== Csad Cysteine sulfinic acid decarboxylase in Mus musculus ==

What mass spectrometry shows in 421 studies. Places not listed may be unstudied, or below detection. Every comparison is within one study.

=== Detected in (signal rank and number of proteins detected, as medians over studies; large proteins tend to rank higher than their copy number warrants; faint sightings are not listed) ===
- gonadal adipose tissue	#270 of 6400 (1 study)
- subcutaneous white adipose tissue	#310 of 6100 (3 studies, 220 to 710)
- liver	#310 of 4400 (98 studies, middle half 190 to 520)
- epididymal white adipose tissue	#360 of 4800 (5 studies, 330 to 1000)
- subcutaneous adipose tissue	#440 of 6200 (2 studies, 400 to 480)
- kidney	#390 of 4800 (28 studies, middle half 290 to 560)
- adipose tissue	#550 of 6500 (1 study)
- brown adipose tissue	#480 of 4300 (11 studies, middle half 400 to 690)
- liver sinusoidal endothelial cells	#620 of 6500 (1 study)
- visceral adipose tissue	#650 of 6300 (2 studies, 520 to 780)
- primary hepatocytes	#580 of 4900 (2 studies, 190 to 970)
- hepatocytes	#560 of 3900 (5 studies, 120 to 2100)
- urine	#330 of 1300 (2 studies, 300 to 370)
- late 1-cell embryo	#680 of 5200 (2 studies, 570 to 780)
- late 2-cell embryo	#690 of 5200 (2 studies, 570 to 820)
- submandibular gland	#600 of 3900 (1 study)
- MII oocytes	#710 of 5200 (3 studies, 570 to 1300)
- kidney tubules	#780 of 6100 (2 studies, 740 to 820)
- gonadal white adipose tissue	#340 of 1000 (1 study)
- kidney glomerulus	#980 of 8800 (1 study)
- thoracic aorta	#1000 of 7900 (1 study)
- lacrimal gland	#440 of 1500 (1 study)
- nucleus pulposus	#810 of 4300 (1 study)
- glomeruli	#1200 of 9700 (1 study)
- mini-oocytes	#980 of 6000 (1 study)
- kidney cortex	#540 of 1700 (1 study)
- pancreas	#1100 of 7000 (3 studies, 600 to 1700)
- distal colon	#1100 of 6000 (1 study)
- spinal cord neural stem cells	#1100 of 5400 (1 study)
- sublingual gland	#980 of 3900 (1 study)
- large intestine	#1400 of 7300 (1 study)
- microglia	#1300 of 6100 (8 studies, middle half 1100 to 1400)
- lens fiber cells	#830 of 2300 (1 study)
- lung	#1400 of 6300 (15 studies, middle half 1100 to 1800)
- aorta	#1100 of 3600 (5 studies, 680 to 1200)
- oocytes	#930 of 2800 (6 studies, 450 to 2800)
- 8-cell embryo	#1100 of 3900 (2 studies, 760 to 1500)
- tenocytes	#1400 of 6200 (1 study)
- full-grown oocytes	#1000 of 3200 (2 studies, 660 to 1400)
- astrocytes	#1500 of 6800 (2 studies, 670 to 2300)
- peripheral nerve	#1000 of 2900 (1 study)
- morula	#1300 of 4300 (2 studies, 980 to 1700)
- bEnd.3 cells	#1500 of 5300 (2 studies, 1300 to 1600)
- kidney (Mus musculus with Mouse kidney parvovirus)	#930 of 2100 (1 study)
- prostate	#1100 of 3100 (2 studies, 1100 to 1200)
- cardiac endothelial cells	#950 of 2100 (1 study)
- alveolar type 2 cells	#1300 of 3700 (1 study)
- B16 cells	#1600 of 5600 (1 study)
- forebrain	#1800 of 7600 (1 study)
- stomach	#1900 of 7700 (3 studies, 1700 to 2100)
- ovary	#1800 of 6900 (2 studies, 1800 to 1900)
- cortex	#1800 of 6700 (1 study)
- ear dermis	#1000 of 2000 (1 study)
- tendon	#1400 of 3600 (1 study)
- gonadal white adipocytes	#2000 of 7600 (1 study)
- brain endothelial cells	#1600 of 4900 (4 studies, 700 to 2200)
- proximal colon	#1800 of 5900 (1 study)
- sciatic nerve	#1700 of 5500 (6 studies, 730 to 2300)
- colon crypt stem cells	#960 of 1600 (1 study)
- neural stem cells	#1900 of 6500 (2 studies, 1900 to 2000)
- paw skin	#2000 of 6900 (2 studies, 1700 to 2300)
- cultured microglia	#2000 of 7000 (1 study)
- superior mesenteric artery	#1200 of 2400 (1 study)
- cortical thymic epithelial cells	#1300 of 2900 (1 study)
- cortical astrocytes	#2000 of 6500 (1 study)
- cerebrospinal fluid	#1100 of 1800 (1 study)
- cecum	#1600 of 4200 (1 study)
- cochlea	#900 of 1300 (1 study)
- colon (Mus musculus with Citrobacter rodentium)	#1700 of 4700 (1 study)
- saliva	#1300 of 2700 (1 study)
- back skin dermis	#1100 of 1900 (1 study)
- liver endothelial cells	#1600 of 4100 (1 study)
- pancreatic islets	#2200 of 7200 (4 studies, 990 to 2200)
- thymus	#2400 of 7900 (2 studies, 1600 to 3100)
- aortic root	#1400 of 2400 (1 study)
- Paneth cells (Mus musculus with Salmonella enterica)	#1900 of 4600 (1 study)
- midbrain	#2000 of 5100 (1 study)
- NIH-3T3 cells	#2000 of 5000 (2 studies, 1400 to 2500)
- 1-cell embryo	#1400 of 2500 (1 study)
- right atrium	#2100 of 5500 (2 studies, 1500 to 2600)
- lung tumor	#2100 of 5500 (1 study)
- podocytes	#2100 of 5500 (2 studies)
- glomerulus	#1900 of 4200 (5 studies, 920 to 4100)
- skeletal muscle	#2200 of 5600 (4 studies, 1600 to 3400)
- reprogrammed hepatocytes	#1800 of 3800 (1 study)
- colon	#1800 of 3900 (9 studies, middle half 1400 to 2000)
- synovial fluid	#1300 of 2000 (1 study)
- spinal cord	#2200 of 5400 (2 studies, 1500 to 2800)
- mammary xenograft tumor (Homo sapiens with Mus musculus)	#2700 of 8100 (1 study)
- pancreatic epithelial cells	#2200 of 5400 (1 study)
- Paneth cells	#2100 of 4600 (1 study)
- 2-cell embryo	#1400 of 2200 (1 study)
- neuroblastoma tumor	#2800 of 8200 (2 studies, 2200 to 3400)
- intestine	#2400 of 6000 (4 studies, 1600 to 5000)
- nucleus accumbens	#2300 of 5400 (1 study)
- blood plasma	#1600 of 2400 (1 study)
- fibroblasts	#2900 of 7900 (1 study)
- lens	#1800 of 3200 (1 study)
- glomerular endothelial cells	#2100 of 4000 (1 study)
- lung fibroblasts	#2800 of 7100 (1 study)
- skin fibroblasts	#2400 of 5400 (1 study)
- left atrium	#2500 of 5300 (2 studies, 1700 to 3300)
- dorsal root ganglion	#3200 of 8800 (2 studies, 3100 to 3300)
- cerebellum	#2800 of 6600 (5 studies, 1500 to 3200)
- preosteoclasts	#2600 of 5600 (1 study)
- hippocampus	#2600 of 5500 (19 studies, middle half 2200 to 3400)
- embryonic fibroblasts	#2900 of 6800 (14 studies, middle half 2600 to 3600)
- pericytes	#2500 of 5000 (1 study)
- spleen	#3100 of 8100 (7 studies, 1500 to 4800)
- forepaw	#2100 of 3500 (1 study)
- GT1-7 cells	#2200 of 3700 (1 study)
- retina	#2600 of 5400 (6 studies, 2200 to 3100)
- mesangial cells	#2100 of 3500 (1 study)
- small intestine	#3000 of 6900 (1 study)
- heart	#2700 of 5700 (8 studies, middle half 2300 to 3400)
- intestinal epithelial cells	#3100 of 7300 (1 study)
- jejunum	#3200 of 7600 (2 studies, 2600 to 3900)
- spinal cord stem cell cultures	#2600 of 4900 (1 study)
- ileum	#2900 of 6100 (1 study)
- bone marrow	#3300 of 7600 (2 studies, 2400 to 4100)
- heart left ventricle	#2700 of 5100 (2 studies, 1900 to 3500)
- inhibitory forebrain neurons	#2300 of 3800 (1 study)
- 3T3-L1 adipocytes	#2100 of 3000 (1 study)
- blood myeloid cells	#2900 of 6000 (1 study)
- cardiac outflow tract	#3000 of 6200 (1 study)
- muscle	#2300 of 3500 (1 study)
- muscle stem cells	#3000 of 5900 (2 studies, 2000 to 4000)
- cortical cultures (Mus musculus with Human alphaherpesvirus 1)	#2500 of 4100 (1 study)
- thalamus	#3700 of 8800 (1 study)
- cerebral cortex	#3300 of 6900 (6 studies, 1800 to 3800)
- cancer-associated fibroblasts	#3000 of 5500 (1 study)
- neural retina	#3100 of 6200 (2 studies, 2300 to 4000)
- back skin	#2400 of 3600 (1 study)
- brain	#3300 of 6600 (19 studies, middle half 2500 to 3700)
- embryonic stem cells	#3500 of 7200 (7 studies, 1500 to 4200)
- left ventricle	#2900 of 4900 (3 studies, 2800 to 3400)
- cortical GFP-negative cells	#2900 of 4700 (1 study)
- T cells	#2700 of 4000 (1 study)
- colon epithelial cells	#3500 of 6800 (3 studies, 2900 to 3600)
- pancreatic cancer organoids	#3100 of 5100 (1 study)
- embryo head	#3700 of 7400 (1 study)
- cortical cultures	#2800 of 4200 (1 study)
- calvarial osteoblasts	#3000 of 4800 (1 study)
- bone marrow-derived macrophages	#3500 of 6300 (4 studies, 3200 to 3900)
- spinal cord macrophages	#4000 of 8400 (1 study)
- soleus muscle	#3100 of 4800 (3 studies, 2500 to 3400)
- bone marrow inflammatory monocytes	#3600 of 6700 (1 study)
- prefrontal cortex	#3500 of 6200 (3 studies, 3100 to 3800)
- hippocampal neurons	#3800 of 7300 (2 studies, 2500 to 5200)
- hypothalamus	#3600 of 6300 (5 studies, 1100 to 4100)
- striatum	#3800 of 7200 (4 studies, 2400 to 4500)
- B16-F10 cells	#3900 of 7400 (1 study)
- colon epithelium (Mus musculus with Citrobacter rodentium)	#3700 of 6300 (1 study)
- activated CD4+ T cells	#3300 of 4800 (1 study)
- diaphragm	#3700 of 6100 (1 study)
- testis	#4400 of 8600 (3 studies, 4300 to 5500)
- Th17 cells	#3700 of 6000 (1 study)
- cardiomyocytes	#3800 of 5800 (2 studies, 3800 to 3900)
- B cells	#4400 of 7500 (1 study)
- somites	#4600 of 7800 (1 study)
- posterior presomitic mesoderm	#4700 of 7800 (1 study)
- splenic red pulp macrophages	#4300 of 6400 (1 study)
- anterior presomitic mesoderm	#4800 of 7800 (1 study)
- MIN6 cells	#5200 of 8300 (1 study)
- IMG microglial cells	#5000 of 7700 (2 studies)
- peritoneal macrophages	#4700 of 6800 (1 study)

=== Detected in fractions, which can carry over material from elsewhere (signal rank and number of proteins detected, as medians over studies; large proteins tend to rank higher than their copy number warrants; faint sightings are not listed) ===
- liver, post-nuclear supernatant	#150 of 3800 (1 study)
- liver, membranes	#270 of 3500 (1 study)
- liver, cytoplasm	#570 of 6600 (1 study)
- hepatocytes, culture medium	#310 of 1400 (1 study)
- liver, extracellular vesicles	#320 of 1400 (1 study)
- small intestinal epithelial cells, cytosol	#610 of 4900 (1 study)
- liver, mitochondria	#510 of 2700 (1 study)
- kidney, nuclear extract	#970 of 7200 (1 study)
- liver, extracellular matrix	#680 of 2800 (1 study)
- liver, nuclear extract	#1100 of 6500 (1 study)
- gonadal white adipocytes, culture medium	#1200 of 6900 (1 study)
- mesothelial cells, cytosol	#970 of 4200 (1 study)
- lung, nuclear extract	#1900 of 7400 (1 study)
- brain microvessels, microvascular fragments	#2100 of 9100 (1 study)

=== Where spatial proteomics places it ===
- cytoplasm	liver

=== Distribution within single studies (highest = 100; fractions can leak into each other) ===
- right atrium 100, left atrium 56, left ventricle 42, right ventricle 36
- liver 100, kidney 59, spleen 47, cerebellum 40, down to heart 21
- liver 100, kidney 55, brain 10
- MII oocytes 100, 8-cell embryo 95, 4-cell embryo 93, late 1-cell embryo 91, down to blastocyst 37
- microglia 100, cultured microglia 46, BV-2 cells 1
- kidney 100, liver 64, brain 18
- liver 100, gonadal adipose tissue 61, subcutaneous white adipose tissue 50, kidney 36, down to small intestine 3
- sciatic nerve 100, paw skin 52, dorsal root ganglion 40, dorsal spinal cord 29
- fractions of neural stem cells: cytosol 100, whole 52, nucleus 7
- cerebellum 100, septum 50, tectum 49, olfactory bulb 40, down to hippocampus 37
- fractions of 4T1 cells: small extracellular vesicles 100, large extracellular vesicles 87, 2800 g pellet 53, motile vesicles 39, down to blebbisomes 27

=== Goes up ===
- secreted proteins in concentrated culture supernatant of mouse 9091 pancreatic cancer cells; trametinib plus nintedanib (3 days) vs untreated: 8.2x (n=3)
- secreted proteins in concentrated culture supernatant of mouse 9091 pancreatic cancer cells; trametinib plus nintedanib (7 days) vs untreated: 8.4x (n=3)
- membrane fraction of bone marrow cells from INR leukemic mice co-cultured with bone marrow endothelial cells; Compound 27 Elovl1 inhibitor (7 days) vs vehicle: 1.7x (n=3)
- brain of C57BL/6J mice; 4 weeks vs 1 week of age: 2.1x (n=9)
- mouse C2C12 myoblast cells; Psme3 siRNA vs control luciferase siRNA: 1.6x (n=2)
- C2C12 mouse myoblast cells; Zbed6 knockout vs wild type: 2.6x
- mouse EPP2 pancreatic cancer cells with doxycycline-induced Cas9; 50 nM rapamycin (40 h) vs DMSO in Ctu1 knockout cells: 1.9x (n=5)
- mouse EPP2 pancreatic cancer cells with doxycycline-induced Cas9; 50 nM rapamycin (40 h) vs DMSO in Elp3 knockout cells: 1.8x (n=5)
- NP-40 soluble fraction of left ventricles of 14-17 week old mice; Rbm20 P635L knock-in vs wild type: 1.8x (n=6)
- NP-40 soluble fraction of left ventricles of 14-17 week old mice; Rbm20 R636Q knock-in vs wild type: 1.7x (n=6)
- mini-gut organoids grown from mouse Lgr5+ intestinal stem cells in Matrigel; differentiated enterocyte-like state (Wnt inhibition with IWP-2) vs crypt-like state (Wnt stimulation with CHIR99021): 1.6x (n=3)
- kidney of C57BL/6J mice; 4 weeks vs 1 week of age: 2.7x (n=10)
- liver of male C57BL/6 mice; NPLC0393 vs no NPLC0393, both with CCl4: 2.4x (n=3)
- liver of adult male C57BL/6J mice; high-fat diet alternating with ketogenic diet vs high-fat diet alone: 1.7x (n=2)
- liver of female Lal-/- (lysosomal acid lipase-deficient) mice; lanifibranor (30 mg/kg, 21 days) vs vehicle: 1.8x (n=4)
- cytoplasmic fraction of livers from 3-month-old C57BL/6 mice; hepatocyte-specific Atg7 knockout vs control: 4.6x
- liver of adult mice; ACE2 knockout vs wild type: 1.6x (n=4)
- liver of mice; with gut microbiota vs germ-free, both fed echium oil diet: 2.2x (n=5)
- liver of mice; with gut microbiota vs germ-free, both fed high linoleic safflower oil diet: 2.3x (n=5)
- cultured primary mouse mast cells; IgE, IL-4 and IL-33 vs untreated: quantified only in IgE + IL-4 + IL-33 (n=4)
- allograft tumors of mouse melanoma cells grown in C57BL/6 mice; Ndufs4 knockout vs non-targeting control: 2x (n=4)
- oocytes isolated from mouse ovaries; postnatal day 5 vs day 2: 1.9x (n=6)
- oocytes isolated from mouse ovaries; postnatal day 10 vs day 5: 2.5x (n=6)
- oocytes isolated from mouse ovaries; postnatal day 21 vs day 15: 1.5x (n=6)
- spleen of C57BL/6J mice; 4 weeks vs 1 week of age: 1.9x (n=10)

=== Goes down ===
- CD19+ B cells sorted from lymph nodes of adult C57BL/6 mice; LPS and IL-4 (24 h) vs naive: 2.8x (n=3)
- splenic CD23+ B cells from mice, purified and stimulated in vitro; TLR9 ligand added vs none, in wild-type B cells stimulated with anti-IgM and anti-CD40: 1.3x (n=4)
- splenic CD23+ B cells from mice, purified and stimulated in vitro; TLR9 ligand added vs none, in Rock1 knockout B cells stimulated with anti-IgM and anti-CD40: 1.5x (n=4)
- B cells purified from lymph nodes of adult C57BL/6 mice; anti-CD40 (40 h) vs naive: 4x (n=3)
- B cells purified from lymph nodes of adult C57BL/6 mice; anti-CD40 + IL-4 (40 h) vs naive: 3.1x (n=3)
- B cells purified from lymph nodes of adult C57BL/6 mice; anti-IgM (40 h) vs naive: 2.9x (n=3)
- B cells purified from lymph nodes of adult C57BL/6 mice; anti-IgM + anti-CD40 (40 h) vs naive: 4.2x (n=3); this study has 2 more such comparisons
- blastocysts from C57BL/6J female x PWK/PhJ male mice, cultured in vitro from 8-cell embryos vs full-grown oocytes of C57BL/6J female mice; blastocyst vs full-grown oocyte: quantified only in Full-grown oocyte (n=2)
- interscapular brown adipose tissue of mice; high-fat diet vs normal chow diet: 1.5x (n=4)
- cochleae of male BALB/c mice vs cochleae of adult male BALB/c mice; neonatal vs normal-hearing adult: 5.1x (n=3)
- EpCAM+ colonic epithelial cells sorted from distal colon of C57BL/6 mice; wild-type C. rodentium-attached cells (6 dpi) vs uninfected: 2.8x (n=3)
- EpCAM+ colonic epithelial cells sorted from distal colon of C57BL/6 mice; CRM12 C. rodentium-attached cells (6 dpi) vs uninfected: 2.3x (n=3)
- EpCAM+ colonic epithelial cells sorted from distal colon of C57BL/6 mice; C. rodentium-attached vs non-attached cells, wild-type infection at 6 dpi: 1.7x (n=3)
- EpCAM+ colonic epithelial cells sorted from distal colon of C57BL/6 mice; C. rodentium-attached vs non-attached cells, CRM12 infection at 6 dpi: 1.5x (n=3)
- mouse embryonic stem cells (E14TG2a) differentiated towards epiblast-like cells; 48 h of epiblast-like cell induction vs untreated: 2.4x (n=4)
- mouse embryonic stem cells (E14TG2a) differentiated towards epiblast-like cells; 72 h of epiblast-like cell induction vs untreated: 3.3x (n=4)
- epididymal visceral white adipose tissue of mice; 8 weeks high-fat diet vs 8 weeks regular chow: 4.1x (n=5)
- epididymal visceral white adipose tissue of mice; 4 weeks high-fat diet then 4 weeks chow vs 8 weeks regular chow: 10x (n=5)
- medium conditioned for 24 h by gonadal white adipose tissue adipocytes from high-fat-diet-fed mice; medium from Atg7 knockout adipocytes vs medium from wild type adipocytes, both on high-fat diet: 1.8x (n=4)
- immortalized mouse macrophages (wild type); LPS (6 h) vs untreated: 3.2x (n=3)
- intestinal epithelial cells isolated from the colon of mice; wild-type Citrobacter rodentium infection vs uninfected: 3x (n=2)
- kidney of adult mice; unilateral ureteral obstruction vs sham operation: 22x (n=5)
- kidney of male mice; ischemia-reperfusion injury vs sham, both on control diet: 1.5x (n=3)
- extracted fraction of kidneys from mice; Pkd1nl/nl vs wild type: 5.6x (n=4)
- liver of BALB/c nude mice; SEKI melanoma xenograft cachexia vs tumour-free controls, males: 2.2x (n=2)
- liver of mice; CDAHFD vs regular chow: 3.9x (n=6)
- liver of male C57BL/6 mice; CCl4 vs olive oil control: 2.6x (n=3)
- liver of LAP-tTA/tetO-MYC mice; MYC-driven hepatocellular carcinoma (MYC on) vs normal liver (MYC off): 2.8x (n=9)
- liver tissue of adult male C57BL/6N mice on a high-fat diet vs liver tissue of adult male C57BL/6N mice on a chow diet; high-fat diet vs chow diet, both vehicle-treated: 3.3x (n=3)
- liver of adult male C57BL/6J mice; high-fat diet vs normal chow diet: 3.7x (n=2)
- liver of C57BL/6J mice; 4 weeks vs 1 week of age: 2.1x (n=10)
- livers of adult female mice after 24 h fasting; hepatocyte Tsc1 knockout vs wild type: 1.8x (n=4)
- livers of adult female mice after 24 h fasting; hepatocyte Tsc1 knockout with RagA GTP vs wild type: 2.4x (n=4)
- liver of mice; advanced NASH (fibrotic) vs normal: 2.2x (n=8)
- liver of Ldlr-deficient mice; high-fat diet vs regular chow diet, 3 months: 1.8x (n=6)
- liver of Ldlr-deficient mice; high-fat diet vs regular chow diet, 6 months: 1.7x (n=6)
- liver of mice; liver-specific Lonp1 knockout vs wild type: 2.6x (n=3)
- liver of male C57BL/6J mice; cold (5 °C) vs thermoneutral (30 °C), 3 weeks: 3.7x (n=8)
- liver of adult male CD2F1 mice; C26 tumour-bearing cachexia vs PBS control, both vehicle-treated: 4.3x (n=4)
- liver of mice; high-fat diet vs low-fat diet: 3.4x (n=5)
- liver of mice; high-fat diet vs normal chow diet: 2.5x (n=8)
- mouse MBEC4 brain microvascular endothelial cells; low arginine vs normal arginine medium, both with DMSO: 1.5x (n=3)
- CD11b-positive microglia isolated from cerebrum of mice; APP NL-G-F knock-in vs wild type, 12 months old: 1.9x (n=3)
- oocyte-like cells (mini-oocytes) induced in culture from mouse embryonic stem cells vs fully grown oocytes collected from ovaries of mice; 4F mini-oocytes (day 21) vs in vivo fully grown oocytes: 1.7x (n=3)
- oocyte-like cells (mini-oocytes) induced in culture from mouse embryonic stem cells vs fully grown oocytes collected from ovaries of mice; 8F mini-oocytes (day 21) vs in vivo fully grown oocytes: 2.1x (n=3)
- neocortex lysate of CD-1 mice; E15.5 vs E14: 1.6x (n=3)
- superior mesenteric artery of 14-week-old mice; smooth muscle-specific LRP1 knockout vs wild type: 1.9x (n=4)
- 24 h urine collections from adult LRP2(fl/fl);apoE-Cre mice; proximal tubule megalin deletion vs Cre-negative control, before cardiac arrest and CPR: 2.2x (n=2)
- visceral white adipose tissue of adult male C57BL/6 mice; high-fat diet vs control diet: 1.6x (n=6)

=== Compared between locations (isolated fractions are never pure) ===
- extracellular vesicles from mouse 4T1 breast cancer cells; MoVes vs small EVs: 2.3x lower (n=3)
- extracellular vesicles from mouse 4T1 breast cancer cells; MoVes vs large EVs: 2.6x lower (n=3)
- Mus musculus; isolated brain endothelial cells vs full brain tissue: 2.6x higher (n=4)
- Mus musculus; cerebellum vs frontal cortex: 2.3x higher (n=8)
- Mus musculus; distal vs proximal colon epithelium: 4.8x higher (n=4)
- Mus musculus ribosomes; kidney vs liver: 2.2x lower (n=4)
- Mus musculus; kidney vs brain: 5.5x higher (n=2)
- Mus musculus; kidney vs brain: 5.6x higher (n=2)
- Mus musculus nuclear extract; kidney vs liver, ZT7: 3.9x higher (n=3)
- Mus musculus nuclear extract; kidney vs liver, ZT10: 2.5x higher (n=3)
- Mus musculus; Lgr5-high cells vs Lgr5-low cells: 1.6x higher (n=12)
- hepatocytes sorted by CD73 and E-cadherin from mouse liver; lobule layer 8 vs lobule layer 1: 27x lower (n=5)
- Mus musculus; liver vs kidney: 1.7x higher (n=4)
- Mus musculus; liver vs brain: 10x higher (n=2)
- Mus musculus; liver vs brain: 3.6x higher (n=2)
- Mus musculus; lung vs kidney: quantified only in kidney (n=3)
- Mus musculus nuclear extract; lung vs liver, ZT7: 1.8x higher (n=3)
- Mus musculus nuclear extract; lung vs liver, ZT10: 4.2x lower (n=3)
- mouse neural stem cells; nucleus vs whole cell input: 7.5x lower (n=4)
- mouse neural stem cells; nucleus vs cytosol: 15x lower (n=4)
- heart tissue of mice; right atrium vs right ventricle: 2.8x higher (n=3)
- soleus muscle of mice, dissected into parts; tendon vs central muscle: quantified only in tendon (n=4)
- soleus muscle of mice, dissected into parts; tendon vs muscle-tendon junction: quantified only in tendon (n=4)

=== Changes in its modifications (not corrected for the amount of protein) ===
- S62 phosphorylation (Q9DBE0): mouse 3T3-L1 adipocytes differentiated in culture; chronic insulin vs untreated, both insulin-stimulated: 3.3x lower (n=4)